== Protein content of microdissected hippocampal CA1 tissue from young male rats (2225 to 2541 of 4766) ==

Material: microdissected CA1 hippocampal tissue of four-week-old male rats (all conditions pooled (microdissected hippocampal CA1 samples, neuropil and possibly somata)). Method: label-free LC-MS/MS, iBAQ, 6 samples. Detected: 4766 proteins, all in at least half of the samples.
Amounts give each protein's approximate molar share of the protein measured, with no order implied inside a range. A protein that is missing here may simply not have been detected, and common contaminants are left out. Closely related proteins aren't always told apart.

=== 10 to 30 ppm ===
Symbol	Protein name
Aaas	Aladin
Ablim1	Actin-binding LIM protein 1
Acap2	Arf-GAP with coiled-coil, ANK repeat and PH domain-containing protein 2
Acp6	Acid phosphatase 6, lysophosphatidic
Actl6b	Actin-like protein 6B
Adgrb3	Adhesion G protein-coupled receptor B3
Adgrl3	Adhesion G protein-coupled receptor L3
Adrm1	Proteasomal ubiquitin receptor ADRM1
Ahcyl2	Adenosylhomocysteinase
Aimp2	Aminoacyl tRNA synthase complex-interacting multifunctional protein 2
Ajm1	Apical junction component 1 homolog
Akt1s1	AKT1 substrate 1
Aldh18a1	
Ankmy2	Ankyrin repeat and MYND domain-containing protein 2
Apba2	Amyloid-beta A4 precursor protein-binding family A member 2
Apbb1	Amyloid beta precursor protein binding family B member 1
Api5	Apoptosis inhibitor 5
Apoa1	Apolipoprotein A-I
Arfip2	Arfaptin-2
Arhgap12	Rho GTPase-activating protein 12
Arhgap35	Rho GTPase-activating protein 35
Arl1	ADP-ribosylation factor-like protein 1
Armc6	Armadillo repeat containing 6
Asap2	ArfGAP with SH3 domain, ankyrin repeat and PH domain 2
Asph	Aspartate-beta-hydroxylase
Atg5	Autophagy protein 5
Atp2c1	Calcium-transporting ATPase type 2C member 1
Atp9a	Phospholipid-transporting ATPase
Atxn2l	Atxn2l protein
Babam2	BRISC and BRCA1-A complex member 2
Bckdha	2-oxoisovalerate dehydrogenase subunit alpha, mitochondrial
Bckdhb	2-oxoisovalerate dehydrogenase subunit beta, mitochondrial
Bok	Bcl-2-related ovarian killer protein
Brcc3	Lys-63-specific deubiquitinase BRCC36
Brinp1	BMP/retinoic acid-inducible neural-specific protein 1
Cacna1e	Voltage-dependent R-type calcium channel subunit alpha
Cacnb4	Voltage-dependent L-type calcium channel subunit beta-4
Cacng3	Voltage-dependent calcium channel gamma-3 subunit
Cadps	
Calcoco1	Calcium-binding and coiled-coil domain-containing protein 1
Camk1	Calcium/calmodulin-dependent protein kinase type 1
Ccdc22	Coiled-coil domain-containing protein 22
Ccdc32	Coiled-coil domain-containing protein 32
Cdc42ep4	CDC42 effector protein 4
Cdh13	Cadherin-13
Cdk16	
Cdkl5	Cyclin-dependent kinase-like 5
Cep170b	Centrosomal protein 170B
Cetn2	Centrin 2
Chkb	Choline/ethanolamine kinase
Chmp1a	Charged multivesicular body protein 1A
Clptm1	
Clvs1	Clavesin-1
Cnpy3	Protein canopy homolog 3
Copg2	Coatomer subunit gamma-2
cpg2	
Cpne1	Copine-1
Cpt1c	Palmitoyl thioesterase CPT1C
Crtac1	Cartilage acidic protein 1
Cryzl1	Crystallin zeta like 1
Csnk1g3	Casein kinase I isoform gamma-3
Ctps1	CTP synthase
Ctss	Cathepsin S
Cxadr	Coxsackievirus and adenovirus receptor homolog
Ddhd2	DDHD domain containing 2
Decr1	2,4-dienoyl-CoA reductase [(3E)-enoyl-CoA-producing], mitochondrial
Dguok	Deoxyguanosine kinase
Dhodh	Dihydroorotate dehydrogenase (quinone), mitochondrial
Dhrs7b	Dehydrogenase/reductase SDR family member 7B
Dhx57	RNA helicase
Diablo	Diablo IAP-binding mitochondrial protein
Dkk3	Dickkopf-related protein 3
Dlgap2	Disks large-associated protein 2
Dnaja4	DnaJ (Hsp40) homolog, subfamily A, member 4
Dnajb2	LOC689593 protein
Dnajb4	DnaJ heat shock protein family (Hsp40) member B4
Dnajb6	DnaJ homolog subfamily B member 6
Dpm3	Dolichol-phosphate mannosyltransferase subunit 3
Dpp7	Dipeptidyl peptidase 2
Drg2	Developmentally regulated GTP binding protein 2
Dtna	Dystrobrevin
Eci2	Enoyl-CoA delta isomerase 2
Eef1e1	
Eftud2	116 kDa U5 small nuclear ribonucleoprotein component
Eif3g	Eukaryotic translation initiation factor 3 subunit G
Eif4ebp2	
Eif4g2	Eif4g2 protein
Eif4g3	Eukaryotic translation initiation factor 4 gamma, 3
Elavl3	ELAV-like protein
Elp1	Elongator complex protein 1
Emb	Embigin
Emc1	ER membrane protein complex subunit 1
Emc10	ER membrane protein complex subunit 10
Emc4	ER membrane protein complex subunit 4
Eml2	Echinoderm microtubule-associated protein-like 2
Entpd2	Ectonucleoside triphosphate diphosphohydrolase 2
Ephx1	Epoxide hydrolase 1
Eri3	ERI1 exoribonuclease family member 3
Ero1a	ERO1-like protein alpha
Etf1	Eukaryotic peptide chain release factor subunit 1
Evl	Ena/VASP-like protein
Fam131b	Protein FAM131B
Fam168a	Family with sequence similarity 168, member A
Fam241b	Family with sequence similarity 241 member B, pseudogene 1
Fbl	rRNA 2'-O-methyltransferase fibrillarin
Fbxo3	F-box only protein 3
Fbxo6	F-box only protein 6
Fdxr	NADPH:adrenodoxin oxidoreductase, mitochondrial
Fermt2	Fermitin family homolog 2 (Drosophila)
Fkbp5	
Fn3k	protein-ribulosamine 3-kinase
Fn3krp	protein-ribulosamine 3-kinase
Fnbp1	Formin-binding protein 1
Fsd1	Fibronectin type III and SPRY domain-containing protein 1
Fsd1l	Fibronectin type III and SPRY domain containing 1-like
Fxr1	RNA-binding protein FXR1
Fyn	Tyrosine-protein kinase Fyn
Gabbr2	Gamma-aminobutyric acid type B receptor subunit 2
Gak	Cyclin-G-associated kinase
Gart	Trifunctional purine biosynthetic protein adenosine-3
Gbe1	1,4-alpha-glucan branching enzyme
Gfod1	
Gga1	Golgi associated, gamma adaptin ear containing, ARF binding protein 1
Gid8	
Gla	Alpha-galactosidase
Glg1	Golgi apparatus protein 1
GLTP	Glycolipid transfer protein
Gmds	GDP-mannose 4,6 dehydratase
Gosr2	Golgi SNAP receptor complex member 2
Gss	Glutathione synthetase
Gsta6	Glutathione S-transferase A6
Gstt3	
Gucy1a2	Guanylate cyclase soluble subunit alpha-2
Hadh	Hydroxyacyl-coenzyme A dehydrogenase, mitochondrial
Hdac2	Histone deacetylase
Hdac6	Protein deacetylase HDAC6
Hdhd2	Haloacid dehalogenase-like hydrolase domain-containing protein 2
Hip1r	Huntingtin-interacting protein 1-related protein
Hnrnph3	Heterogeneous nuclear ribonucleoprotein H3
Hpcal1	Hippocalcin-like protein 1
Hspa13	Heat shock 70 kDa protein 13
Htr1a	5-hydroxytryptamine receptor 1A
Htra2	Serine protease HTRA2, mitochondrial
Htt	Huntingtin
Huwe1	HECT, UBA and WWE domain containing E3 ubiquitin protein ligase 1
Ildr2	Immunoglobulin-like domain containing receptor 2
Inpp5j	Phosphatidylinositol 4,5-bisphosphate 5-phosphatase A
Iqsec3	IQ motif and SEC7 domain-containing protein 3
Isoc2b	Isochorismatase domain containing 2b
Jagn1	Protein jagunal homolog 1
Kalrn	Kalirin
Kcnj6	G protein-activated inward rectifier potassium channel 2
Kif3b	Kinesin-like protein
Kif5b	Kinesin-1 heavy chain
Kpna1	Importin subunit alpha-5
Ksr1	non-specific serine/threonine protein kinase
Lcmt1	Leucine carboxyl methyltransferase 1
Letmd1	LETM1 domain containing 1
Limch1	LIM and calponin homology domains 1
Lmbrd2	LMBR1 domain containing 2
Lmnb2	Lamin B2
Luc7l2	RNA-binding protein Luc7-like
Lyrm7	Complex III assembly factor LYRM7
M0RBS7	
Macf1	Microtubule-actin cross-linking factor 1
Magi2	Membrane-associated guanylate kinase, WW and PDZ domain-containing protein 2
Mapk8ip3	C-Jun-amino-terminal kinase-interacting protein 3
Mbnl1	Muscleblind-like splicing regulator 1
Mcat	Malonyl-CoA-acyl carrier protein transacylase
Mien1	Migration and invasion enhancer 1
Mmut	Methylmalonyl-CoA mutase, mitochondrial
Mrps26	Small ribosomal subunit protein mS26
Mrps34	SplA/ryanodine receptor domain and SOCS box containing 3
Mtmr2	Phosphatidylinositol-3,5-bisphosphate 3-phosphatase MTMR2
Mturn	Maturin
Myo6	Unconventional myosin-VI
Naa50	N-alpha-acetyltransferase 50
Naca	Nascent polypeptide associated complex subunit alpha
Nampt	Nicotinamide phosphoribosyltransferase
Ncln	BOS complex subunit NCLN
Ncoa5	Nuclear receptor coactivator 5
ND4	NADH-ubiquinone oxidoreductase chain 4
Ndufaf3	NADH dehydrogenase [ubiquinone] 1 alpha subcomplex assembly factor 3
Nek7	Serine/threonine-protein kinase Nek7
Nell2	Protein kinase C-binding protein NELL2
Nenf	Neudesin
Ngef	Ephexin-1
Nmt2	Glycylpeptide N-tetradecanoyltransferase
Nomo1	Nodal modulator 1
Nsmf	NMDA receptor synaptonuclear signaling and neuronal migration factor
Nt5c3a	5-nucleotidase
Nucks1	Nuclear ubiquitous casein and cyclin-dependent kinase substrate 1
Ocrl	Inositol polyphosphate 5-phosphatase OCRL
Oga	Protein O-GlcNAcase
Osbpl1a	Oxysterol-binding protein-related protein 1
Ostf1	Osteoclast-stimulating factor 1
Oxsr1	Serine/threonine-protein kinase OSR1
Pabpc4	Polyadenylate-binding protein
Pcdhgc5	Protocadherin gamma-C5
Pde4d	3',5'-cyclic-AMP phosphodiesterase 4D
Pecr	Peroxisomal trans-2-enoyl-CoA reductase
Pef1	Peflin
Pgbd5	PiggyBac transposable element derived 5
Phaf1	Phagosome assembly factor 1
Pkib	cAMP-dependent protein kinase inhibitor beta
Pkp2	Plakophilin-2
Pmm2	Phosphomannomutase
Pmpcb	Mitochondrial-processing peptidase subunit beta
Pnkd	PNKD metallo-beta-lactamase domain containing
Ppm1b	protein-serine/threonine phosphatase
Ppm1f	Protein phosphatase 1F
Ppp1r21	Protein phosphatase 1 regulatory subunit 21
Ppp2r5b	Serine/threonine-protein phosphatase 2A 56 kDa regulatory subunit beta isoform
Psph	Phosphoserine phosphatase
Ptbp1	Polypyrimidine tract-binding protein 1
Ptprd	
Ptrh2	
Pycr2	Pyrroline-5-carboxylate reductase 2
Qars1	Glutamine--tRNA ligase
Rab11fip2	Rab11 family-interacting protein 2
Rab23	Ras-related protein Rab-23
Rab27b	Ras-related protein Rab-27B
Rab3gap2	Rab3 GTPase-activating protein non-catalytic subunit
Rabep1	Rab GTPase-binding effector protein 1
Rap1gap2	RAP1 GTPase activating protein 2
Rasgrf2	Ras-specific guanine nucleotide-releasing factor 2
Rbbp9	Serine hydrolase RBBP9
Rbm39	RNA-binding protein 39
Rcan1	Calcipressin-1
Rcc2	Protein RCC2
Rcn1	Reticulocalbin-1
Reep2	Receptor expression-enhancing protein
Rfk	
RGD1302996	Uncharacterized protein C6orf136 homolog
Rin1	
Rnf170	
Rnps1	RNA-binding protein with serine-rich domain 1
Robo2	Roundabout guidance receptor 2
Rptor	Regulatory associated protein of MTOR, complex 1
RragB	Ras-related GTP-binding protein B
Rragc	Ras-related GTP-binding protein
Rtn4ip1	
S100a1	Protein S100-A1
Sae1	SUMO-activating enzyme subunit 1
Sarm1	NAD(+) hydrolase SARM1
Scarb2	Lysosome membrane protein 2
Selenoi	Selenoprotein I
Sema4a	Semaphorin-4A
Septin4	Septin-4
Serpinb6	
Serpinh1	Serpin H1
Sf3b3	Splicing factor 3B subunit 3
Shroom2	Protein Shroom2
Sipa1l1	Signal-induced proliferation-associated 1-like protein 1
Sipa1l3	Signal-induced proliferation-associated 1 like 3
Slc16a1	Monocarboxylate transporter 1
Slc27a4	Arachidonate--CoA ligase
Smpd3	Sphingomyelin phosphodiesterase 3
Snrpa	U1 small nuclear ribonucleoprotein A
Sparc	SPARC
Spcs2	Signal peptidase complex subunit 2
Sphk2	
Spryd4	SPRY domain-containing protein 4
Sptb	Spectrin beta chain
Srp72	Signal recognition particle subunit SRP72
Srp9	Signal recognition particle 9 kDa protein
Srpk2	non-specific serine/threonine protein kinase
Srsf10	Serine/arginine-rich splicing factor 10
Srsf11	Serine and arginine rich splicing factor 11
Stmn3	Stathmin-3
Strip2	Striatin interacting protein 2
Stx8	Syntaxin-8
Suox	Sulfite oxidase, mitochondrial
Svop	Synaptic vesicle 2-related protein
Syap1	Synapse-associated protein 1
Syn3	Synapsin-3
Sypl1	
Taco1	Translational activator of cytochrome c oxidase 1
Tagln2	Transgelin-2
Tbcd	Tubulin-specific chaperone D
Tbce	Tubulin-specific chaperone E
Tdrkh	Tudor and KH domain containing
Tex10	Testis expressed 10
Them6	Protein THEM6
Tmem121b	Transmembrane protein 121B
Tmem205	Transmembrane protein 205
Tmpo	Lamina-associated polypeptide 2, isoform beta
Tnpo2	Transportin 2
Tra2b	Transformer-2 protein homolog beta
Trappc1	Trafficking protein particle complex subunit 1
Trappc2l	Trafficking protein particle complex subunit 2-like protein
Trim46	Tripartite motif-containing protein 46
Trpv2	Transient receptor potential cation channel subfamily V member 2
Ttc9	Tetratricopeptide repeat domain 9
Ttc9c	Tetratricopeptide repeat protein 9C
Tuba8	Tubulin alpha-8 chain
Tusc2	Tumor suppressor 2, mitochondrial calcium regulator
Tusc3	Tumor suppressor candidate 3
Txn2	Thioredoxin, mitochondrial
Txndc5	Thioredoxin domain-containing protein 5
Uba2	SUMO-activating enzyme subunit 2
Ubxn4	UBX domain-containing protein 4
Uggt1	UDP-glucose:glycoprotein glucosyltransferase 1
Uros	Uroporphyrinogen III synthase
Usp15	Ubiquitin carboxyl-terminal hydrolase 15
Usp7	Ubiquitin carboxyl-terminal hydrolase 7
Vat1l	Vesicle amine transport 1-like
Vdr	Vitamin D3 receptor
Vgf	Neurosecretory protein VGF
Vps25	Vacuolar protein-sorting-associated protein 25
Vps26c	Vacuolar protein sorting-associated protein 26C
Vps50	Syndetin
Vps53	Vacuolar protein sorting-associated protein 53 homolog
Vti1a	Vesicle transport through interaction with t-SNAREs homolog 1A
Wdr41	WD repeat-containing protein 41
Ythdf2	YTH domain-containing family protein
Zbtb18	Zinc finger and BTB domain-containing protein 18